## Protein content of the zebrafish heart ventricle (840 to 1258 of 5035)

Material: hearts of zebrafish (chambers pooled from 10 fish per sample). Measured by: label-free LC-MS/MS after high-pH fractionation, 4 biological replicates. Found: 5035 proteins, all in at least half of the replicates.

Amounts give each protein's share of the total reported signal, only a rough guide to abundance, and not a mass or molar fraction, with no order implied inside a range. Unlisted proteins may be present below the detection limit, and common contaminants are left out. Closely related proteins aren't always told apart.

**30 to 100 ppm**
* A2ML1 alpha-2-macroglobulin-like 1
* aadat aminoadipate aminotransferase
* aars alanyl-tRNA synthetase
* abcb7 Iron-sulfur clusters transporter ABCB7, mitochondrial
* abcf1 ATP-binding cassette, sub-family F (GCN20), member 1
* acaa1 acetyl-Coenzyme A acyltransferase 1
* acacb acetyl-CoA carboxylase beta
* acot9.1 acyl-CoA thioesterase 9, tandem duplicate 1
* acp6 acid phosphatase 6, lysophosphatidic
* acss2 acyl-CoA synthetase short-chain family member 2
* actn4 actinin, alpha 4
* actr2b Actin-related protein 2-B
* ACTR3
* adam10a a disintegrin and metalloprotease domain 10a
* adck4 aarF domain containing kinase 4
* adprh ADP-ribosylarginine hydrolase
* agk Acylglycerol kinase, mitochondrial
* agpat3 1-acylglycerol-3-phosphate O-acyltransferase 3
* ahcyl2 S-adenosylhomocysteine hydrolase-like 2
* akr1a1b aldo-keto reductase family 1, member A1b (aldehyde reductase)
* aldh1l1 aldehyde dehydrogenase 1 family, member L1
* amacr C1q and tumor necrosis factor related protein 3
* ank2b ankyrin 2b, neuronal
* ankar ankyrin and armadillo repeat containing
* aoc2 amine oxidase, copper containing 2
* ap2b1 adaptor-related protein complex 2, beta 1 subunit
* ap2m1a AP-2 complex subunit mu-A
* apex1 APEX nuclease (multifunctional DNA repair enzyme) 1
* api5 apoptosis inhibitor 5
* apoea apolipoprotein Ea
* apom apolipoprotein M
* arcn1b archain 1b
* arfgap2 ADP-ribosylation factor GTPase activating protein 2
* arhgef4 Rho guanine nucleotide exchange factor (GEF) 4
* arpc1a actin related protein 2/3 complex, subunit 1A
* arpc2 actin related protein 2/3 complex, subunit 2
* arpc3 actin related protein 2/3 complex, subunit 3
* arpc4l actin related protein 2/3 complex, subunit 4, like
* atad1b Outer mitochondrial transmembrane helix translocase
* atad3 ATPase family, AAA domain containing 3B
* atp23 Mitochondrial inner membrane protease ATP23 homolog
* atp2b4 ATPase, Ca++ transporting, plasma membrane 4
* atp5s ATP synthase, H+ transporting, mitochondrial F0 complex, subunit s
* atp6v1aa ATPase, H+ transporting, lysosomal V1 subunit Aa
* bag3 BCL2-associated athanogene 3
* bbox1 butyrobetaine (gamma), 2-oxoglutarate dioxygenase 1 (gamma-butyrobetaine hydroxylase)
* bcap31 B-cell receptor-associated protein 31
* bckdhb branched chain ketoacid dehydrogenase E1, beta polypeptide
* BOLA3 bolA family member 3
* btf3 basic transcription factor 3
* c3b.1 complement component 3
* cab39l calcium binding protein 39-like
* calrl calreticulin like
* cand1 cullin-associated and neddylation-dissociated 1
* cand2 cullin-associated and neddylation-dissociated 2 (putative)
* capn1a calpain 1, (mu/I) large subunit a
* capn2a calpain 2, (m/II) large subunit a
* capn2b calpain 2, (m/II) large subunit b
* capns1b calpain, small subunit 1 b
* capza1a capping protein (actin filament) muscle Z-line, alpha 1a
* card19 chromosome 9 open reading frame 89
* cavin1a polymerase I and transcript release factor a
* ccbl2 cysteine conjugate-beta lyase 2
* ccdc141 coiled-coil domain containing 141
* ccdc51 coiled-coil domain containing 51
* cd99 CD99 molecule
* cdc42 cell division cycle 42
* cdc42l cell division cycle 42, like
* chchd2 coiled-coil-helix-coiled-coil-helix domain containing 2
* ckba creatine kinase, brain a
* clta clathrin, light chain (Lca)
* cltcb clathrin, heavy polypeptide b (Hc)
* cluha clustered mitochondria (cluA/CLU1) homolog a
* cmc1 COX assembly mitochondrial protein 1 homolog (S. cerevisiae)
* cndp2 CNDP dipeptidase 2 (metallopeptidase M20 family)
* coa3 cytochrome C oxidase assembly factor 3
* col6a1 collagen, type VI, alpha 1
* col6a2 collagen, type VI, alpha 2
* col6a4a collagen, type VI, alpha 6
* copa coatomer protein complex, subunit alpha
* copb1 Coatomer subunit beta
* copb2 coatomer protein complex, subunit beta 2
* copg2 Coatomer subunit gamma-2
* cops4 COP9 signalosome complex subunit 4
* coq10b coenzyme Q10 homolog B (S. cerevisiae)
* coq3 coenzyme Q3 homolog, methyltransferase (yeast)
* coq5 coenzyme Q5 homolog, methyltransferase (S. cerevisiae)
* coro1ca Coronin-1C-A
* coro6 coronin 6
* cox7c cytochrome c oxidase, subunit VIIc
* cratb carnitine O-acetyltransferase b
* crip3 cysteine-rich protein 3
* crk v-crk sarcoma virus CT10 oncogene homolog (avian)
* cryl1 crystallin, lambda 1
* csnk2a1 casein kinase 2 alpha 1
* cst14b.1
* ctsd cathepsin D
* cttn cortactin
* CU457819.3 Uncharacterized protein
* cul5a cullin 5a
* cyb5a cytochrome b5 type A (microsomal)
* dars2 aspartyl-tRNA synthetase 2, mitochondrial
* dctn1a dynactin 1a
* ddost dolichyl-diphosphooligosaccharide-protein glycosyltransferase
* ddx19 DEAD/H (Asp-Glu-Ala-Asp/His) box polypeptide 19 (DBP5 homolog, yeast)
* ddx3a DEAD (Asp-Glu-Ala-Asp) box polypeptide 3
* dhrs13l1 dehydrogenase/reductase (SDR family) member 13 like 1
* dnaja2 DnaJ (Hsp40) homolog, subfamily A, member 2
* dnm2a dynamin 2a
* dpp3 dipeptidylpeptidase 3
* dpysl2b dihydropyrimidinase-like 2b
* dsc2l Desmocollin 2-like protein
* dtng dystrobrevin, beta a
* dync1i2b dynein, cytoplasmic 1, intermediate chain 2b
* dynll1 dynein, light chain, LC8-type 1
* dysf dysferlin, limb girdle muscular dystrophy 2B (autosomal recessive)
* eea1 early endosome antigen 1
* eef1a1a eukaryotic translation elongation factor 1 alpha 1a
* eef1b2 eukaryotic translation elongation factor 1 beta 2
* eif2s1b eukaryotic translation initiation factor 2, subunit 1 alpha b
* eif2s3 Eukaryotic translation initiation factor 2 subunit 3
* eif3c eukaryotic translation initiation factor 3, subunit C
* eif3hb Eukaryotic translation initiation factor 3 subunit H-B
* eif3s6ip eukaryotic translation initiation factor 3, subunit 6 interacting protein
* eif4a3 eukaryotic translation initiation factor 4A, isoform 3
* eif4bb eukaryotic translation initiation factor 4Bb
* eif4h eukaryotic translation initiation factor 4h
* eif5a2 eukaryotic translation initiation factor 5A2
* ENSDARG00000026491 laminin, beta 1a
* ENSDARG00000074042 solute carrier family 9, subfamily A (NHE3, cation proton antiporter 3), member 3 regulator 1
* ENSDARG00000087758 proteasome (prosome, macropain) 26S subunit, non-ATPase, 2
* ENSDARP00000090396 septin 10
* ENSDARP00000121708 septin 6
* epdl1 ependymin-like 1
* epn1 epsin 1
* etf1b eukaryotic translation termination factor 1
* ethe1 ethylmalonic encephalopathy 1
* exoc8 exocyst complex component 8
* fam120c family with sequence similarity 120C
* farsa phenylalanyl-tRNA synthetase, alpha subunit
* farsb phenylalanyl-tRNA synthetase, beta subunit
* fbl fibrillarin
* fech ferrochelatase
* fhit fragile histidine triad gene
* fhl2b four and a half LIM domains 2b
* fkbp4 FK506 binding protein 4
* fscn1a fascin homolog 1, actin-bundling protein a (Strongylocentrotus purpuratus)
* ftr82 finTRIM family, member 82
* gamt Guanidinoacetate N-methyltransferase
* gbp1 guanylate binding protein 1
* GCA grancalcin, EF-hand calcium binding protein
* gcn1 GCN1 general control of amino-acid synthesis 1-like 1 (yeast)
* glod4 glyoxalase domain containing 4
* gna11b guanine nucleotide binding protein (G protein), alpha 11b (Gq class)
* gnai1 guanine nucleotide binding protein (G protein), alpha inhibiting activity polypeptide 1
* gsr glutathione reductase
* gsta.1 glutathione S-transferase, alpha-like
* gstm.3 glutathione S-transferase M3 (brain)
* gsto2 glutathione S-transferase omega 2
* gstt1b glutathione S-transferase theta 1b
* gys1 glycogen synthase 1 (muscle)
* hdac8 histone deacetylase 8
* hdlbpa high density lipoprotein-binding protein a
* hephl1a hephaestin-like 1
* hhla2a.1 HERV-H LTR-associating 2
* hmga1a high mobility group AT-hook 1a
* hmgn6 si:dkeyp-86f7.3
* hnrnpd heterogeneous nuclear ribonucleoprotein D
* hnrnpm heterogeneous nuclear ribonucleoprotein M
* hnrnpub heterogeneous nuclear ribonucleoprotein Ub
* hnrnpul1l Uncharacterized protein
* hnrpl heterogeneous nuclear ribonucleoprotein L
* HSD17B4 hydroxysteroid (17-beta) dehydrogenase 4
* hsd17b8 hydroxysteroid (17-beta) dehydrogenase 8
* hsp90aa1.2 heat shock protein 90, alpha (cytosolic), class A member 1, tandem duplicate 2
* hspa12b heat shock protein 12B
* hspa4b heat shock protein 4b
* hyou1 hypoxia up-regulated 1
* iars isoleucyl-tRNA synthetase
* iba57 Iron-sulfur cluster assembly factor IBA57, mitochondrial
* ighv1-4 immunoglobulin heavy variable 1-4
* ilf2 Interleukin enhancer-binding factor 2 homolog
* ilk integrin linked kinase
* im:7142269 translocase of inner mitochondrial membrane 44 homolog (yeast)
* impa1 inositol(myo)-1(or 4)-monophosphatase 1
* itga1 integrin, alpha 1
* itga5 integrin, alpha 5 (fibronectin receptor, alpha polypeptide)
* itgb1b integrin, beta 1b
* itih2 inter-alpha (globulin) inhibitor H2
* kank2 KN motif and ankyrin repeat domain-containing protein 2
* khdrbs1b KH domain containing, RNA binding, signal transduction associated 1b
* khsrp KH-type splicing regulatory protein
* krt97
* ktn1 kinectin 1
* l2hgdh L-2-hydroxyglutarate dehydrogenase
* lamb2 laminin, beta 2 (laminin S)
* lasp1 LIM and SH3 protein 1
* ldhd Probable D-lactate dehydrogenase, mitochondrial
* leg1.2 chromosome 6 open reading frame 58
* lmod2b leiomodin 2 (cardiac) b
* lrrc15 leucine rich repeat containing 15
* macrod1 MACRO domain containing 1
* mapre1b microtubule-associated protein, RP/EB family, member 1b
* mbnl3 muscleblind-like 3 (Drosophila)
* mif macrophage migration inhibitory factor
* minos1 mitochondrial inner membrane organizing system 1
* mlycd malonyl-CoA decarboxylase
* mmrn2a multimerin 2a
* mrpl12 mitochondrial ribosomal protein L12
* mrpl37 mitochondrial ribosomal protein L37
* mt-atp8 ATP synthase F(0) complex subunit 8
* mtap S-methyl-5'-thioadenosine phosphorylase
* mthfd1b methylenetetrahydrofolate dehydrogenase (NADP+ dependent) 1b
* mtus1a mitochondrial tumor suppressor 1a
* mtx3 metaxin 3
* mxe myxovirus (influenza virus) resistance E
* myg1 chromosome 12 open reading frame 10
* myl9b myosin, light chain 9b, regulatory
* myo18ab myosin XVIIIAb
* myo5b myosin VB
* myot myotilin
* myoz2a myozenin 2a
* naca nascent polypeptide-associated complex alpha polypeptide
* nadk2 NAD kinase 2, mitochondrial
* nap1l4a nucleosome assembly protein 1-like 4a
* nars asparaginyl-tRNA synthetase
* nfs1 NFS1 nitrogen fixation 1 (S. cerevisiae)
* nono non-POU domain containing, octamer-binding
* npepl1 aminopeptidase-like 1
* nsfb N-ethylmaleimide-sensitive factor b
* nsfl1c NSFL1 (p97) cofactor (p47)
* nt5c1ab 5-nucleotidase, cytosolic IA
* nt5c2a 5-nucleotidase, cytosolic IIa
* nucb2a nucleobindin 2a
* nutf2 nuclear transport factor 2
* ociad1 OCIA domain-containing protein 1
* osbp oxysterol binding protein
* otub1b OTU domain, ubiquitin aldehyde binding 1b
* pa2g4a proliferation-associated 2G4, a
* pabpc1a Polyadenylate-binding protein 1A
* pafah1b1a Lissencephaly-1 homolog A
* pbxip1b pre-B-cell leukemia homeobox interacting protein 1b
* pcbp2 poly(rC) binding protein 2
* pcmtl l-isoaspartyl protein carboxyl methyltransferase, like
* pcyt1aa phosphate cytidylyltransferase 1, choline, alpha a
* pde1a phosphodiesterase 1A, calmodulin-dependent
* pdia4 protein disulfide isomerase associated 4
* pdlim1 PDZ and LIM domain 1 (elfin)
* PDPR pyruvate dehydrogenase phosphatase regulatory subunit
* pfn1 profilin 1
* pfn2 profilin 2
* pgp phosphoglycolate phosphatase
* phb2b prohibitin 2b
* phka2 phosphorylase kinase, alpha 2 (liver)
* phkb phosphorylase kinase, beta
* pin1 protein (peptidyl-prolyl cis/trans isomerase) NIMA-interacting 1
* pitrm1 pitrilysin metalloproteinase 1
* plxnb2a plexin b2a
* pmm2 phosphomannomutase 2
* pmpca peptidase (mitochondrial processing) alpha
* pmpcb peptidase (mitochondrial processing) beta
* pof1b premature ovarian failure, 1B
* postnb periostin, osteoblast specific factor b
* ppip5k1b diphosphoinositol pentakisphosphate kinase 1b
* ppm1ba protein phosphatase, Mg2+/Mn2+ dependent, 1Ba
* ppp2cb protein phosphatase 2 (formerly 2A), catalytic subunit, beta isoform
* ppp2r1bb protein phosphatase 2 (formerly 2A), regulatory subunit A, beta isoform
* ppt1 palmitoyl-protein thioesterase 1 (ceroid-lipofuscinosis, neuronal 1, infantile)
* prkaa2 protein kinase, AMP-activated, alpha 2 catalytic subunit
* prkar1aa cAMP-dependent protein kinase type I-alpha regulatory subunit
* prkcda protein kinase C, delta a
* prodhb
* prps1a phosphoribosyl pyrophosphate synthetase 1A
* psmb5 proteasome (prosome, macropain) subunit, beta type, 5
* psmb7 proteasome (prosome, macropain) subunit, beta type, 7
* psmd11b 26S proteasome non-ATPase regulatory subunit 11B
* psmd14 proteasome (prosome, macropain) 26S subunit, non-ATPase, 14
* psmd4a proteasome (prosome, macropain) 26S subunit, non-ATPase, 4a
* psmd6 proteasome (prosome, macropain) 26S subunit, non-ATPase, 6
* psmd7 proteasome (prosome, macropain) 26S subunit, non-ATPase, 7 (Mov34 homolog)
* psmd8 proteasome (prosome, macropain) 26S subunit, non-ATPase, 8
* ptgr1 prostaglandin reductase 1
* ptmaa prothymosin, alpha a
* pvalb4 parvalbumin 4
* pxnb paxillin
* qars glutaminyl-tRNA synthetase
* rab10 RAB10, member RAS oncogene family
* rab14 RAB14, member RAS oncogene family
* rab2a RAB2A, member RAS oncogene family
* rab5c RAB5C, member RAS oncogene family
* rab6a RAB6A, member RAS oncogene family
* rad23ab RAD23 homolog Ab (S. cerevisiae)
* ranbp1 RAN binding protein 1
* rangap1a RAN GTPase activating protein 1a
* rars arginyl-tRNA synthetase
* rbm4.2 RNA binding motif protein 4.2
* RDH13 retinol dehydrogenase 13 (all-trans/9-cis)
* reps1 RALBP1 associated Eps domain containing 1
* rhot1a ras homolog gene family, member T1a
* rnls renalase, FAD-dependent amine oxidase
* rpl10 Large ribosomal subunit protein uL16
* rpl18 ribosomal protein L18
* rpl18a Large ribosomal subunit protein eL20
* rpl23 Large ribosomal subunit protein uL14
* rpl24 ribosomal protein L24
* rpl30 ribosomal protein L30
* rpl31 ribosomal protein L31
* rpl32 ribosomal protein L32
* rpl34 Large ribosomal subunit protein eL34
* rpl35 Large ribosomal subunit protein uL29
* rpl35a ribosomal protein L35a
* rpl9 ribosomal protein L9
* rplp1 ribosomal protein, large, P1
* rplp2l ribosomal protein, large P2, like
* rpn2 ribophorin II
* rps11 ribosomal protein S11
* RPS17 ribosomal protein S17
* rps18 ribosomal protein S18
* rps21 Small ribosomal subunit protein eS21
* rps26 ribosomal protein S26
* rps6 ribosomal protein S6
* rpz5 rapunzel 5
* rrad Ras-related associated with diabetes
* rras2 related RAS viral (r-ras) oncogene homolog 2
* rtn1a reticulon 1a
* s100u S100 calcium binding protein U
* s100v2 S100 calcium binding protein V2
* scamp1 secretory carrier membrane protein 1
* sccpdhb saccharopine dehydrogenase b
* scinla scinderin like a
* scinlb scinderin like b
* scly selenocysteine lyase
* scp2a sterol carrier protein 2a
* sdcbp2 syndecan binding protein (syntenin) 2
* SDR39U1 short chain dehydrogenase/reductase family 39U, member 1
* sept8a septin 8a
* sept9a septin 9a
* serbp1b SERPINE1 mRNA binding protein 1
* serpina10a serpin peptidase inhibitor, clade A (alpha-1 antiproteinase, antitrypsin), member 10a
* serpinb1l3 serpin peptidase inhibitor, clade B (ovalbumin), member 1, like 3
* sgcb sarcoglycan, beta (dystrophin-associated glycoprotein)
* sgcd sarcoglycan, delta (dystrophin-associated glycoprotein)
* si:ch211-132g1.3
* si:ch211-198n5.11
* si:ch211-235e9.8 protein MGARP-like
* si:ch73-36p18.1 Uncharacterized protein
* si:ch73-55i23.1 phospholipase A2, group IVC (cytosolic, calcium-independent)
* si:dkey-40c23.1 deltex 3 like, E3 ubiquitin ligase
* si:dkey-8k3.2 si:dkey-8k3.2
* si:dkey-90m5.4 leucine-rich alpha-2-glycoprotein 1
* si:rp71-36a1.3
* skp1 S-phase kinase-associated protein 1
* slc12a7b solute carrier family 12, member 7b
* slc16a3 solute carrier family 16 (monocarboxylic acid transporters), member 3
* slc25a21 solute carrier family 25 (mitochondrial oxodicarboxylate carrier), member 21
* slc27a1a solute carrier family 27 (fatty acid transporter), member 1a
* slc2a1b solute carrier family 2 (facilitated glucose transporter), member 1b
* slirp SRA stem-loop interacting RNA binding protein
* smtnb smoothelin b
* snx12 sorting nexin 12
* snx3 sorting nexin 3
* snx6 sorting nexin 6
* sqrdl sulfide quinone reductase-like (yeast)
* srsf1a Serine/arginine-rich splicing factor 1A
* ssb Sjogren syndrome antigen B (autoantigen La)
* st13 suppression of tumorigenicity 13 (colon carcinoma) (Hsp70 interacting protein)
* stom stomatin
* stoml2 stomatin (EPB72)-like 2
* stxbp3 syntaxin binding protein 3
* sult1st1 sulfotransferase family 1, cytosolic sulfotransferase 1
* sult2st3 sulfotransferase family 2, cytosolic sulfotransferase 3
* syncripl synaptotagmin binding, cytoplasmic RNA interacting protein, like
* syne1a spectrin repeat containing, nuclear envelope 1a
* tagln transgelin
* tagln2 transgelin 2
* tceb1b transcription elongation factor B (SIII), polypeptide 1b
* thop1 thimet oligopeptidase 1
* timm50 translocase of inner mitochondrial membrane 50 homolog (yeast)
* timm8a Mitochondrial import inner membrane translocase subunit Tim8 A
* timm9 translocase of inner mitochondrial membrane 9 homolog
* tkfc dihydroxyacetone kinase 2 homolog (S. cerevisiae)
* tmed10 transmembrane emp24-like trafficking protein 10 (yeast)
* tmem14ca transmembrane protein 14Ca
* tmod2 tropomodulin 2
* tmpob thymopoietin b
* tnnc1b troponin C type 1b (slow)
* tomm40 translocase of outer mitochondrial membrane 40 homolog (yeast)
* tpm3 tropomyosin 3
* tpm4b tropomyosin 4b
* tradd Tumor necrosis factor receptor type 1-associated DEATH domain protein
* trdn triadin
* trim63b
* tsfm Ts translation elongation factor, mitochondrial
* ttc19 tetratricopeptide repeat domain 19
* tuba8l tubulin, alpha 8 like
* tuba8l4 tubulin, alpha 8 like 4
* txlnba taxilin beta a
* txndc12 thioredoxin domain containing 12 (endoplasmic reticulum)
* txnl1 thioredoxin-like 1
* txnrd1 thioredoxin reductase 1
* uchl3 ubiquitin carboxyl-terminal esterase L3 (ubiquitin thiolesterase)
* uggt1 UDP-glucose glycoprotein glucosyltransferase 1
* ugt1b1 UDP glucuronosyltransferase 1 family, polypeptide B1
* uqcc1 ubiquinol-cytochrome c reductase complex assembly factor 1
* uqcc2 Ubiquinol-cytochrome-c reductase complex assembly factor 2
* uso1 USO1 homolog, vesicle docking protein (yeast)
* UTRN utrophin
* vapal VAMP (vesicle-associated membrane protein)-associated protein A, like
* vps35 vacuolar protein sorting 35 (yeast)
* vtg6 vitellogenin 6
* VWA5A von Willebrand factor A domain containing 5A
* ywhaqa tyrosine 3-monooxygenase/tryptophan 5-monooxygenase activation protein, theta polypeptide a
* zgc:152830
* zgc:153867
* zgc:64106
* zgc:77052 heterogeneous nuclear ribonucleoprotein A/Bb
* zgc:92844 homer homolog 1b (Drosophila)
* zmp:0000001081 Uncharacterized protein
* zyx zyxin